Title: Aedes aegypti Hepatocyte growth factor-regulated tyrosine kinase substrate (5566357)

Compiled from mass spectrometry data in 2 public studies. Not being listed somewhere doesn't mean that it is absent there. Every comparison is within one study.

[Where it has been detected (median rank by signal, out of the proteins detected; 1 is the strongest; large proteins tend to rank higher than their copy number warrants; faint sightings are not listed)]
  testis (Aedes aegypti with Wolbachia pipientis) — rank 1100 of 2400 (1 study)
  midgut — rank 2000 of 2900 (1 study)

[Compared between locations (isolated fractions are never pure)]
  early embryo vs testis, in Aedes aegypti: quantified only in testis (n=3)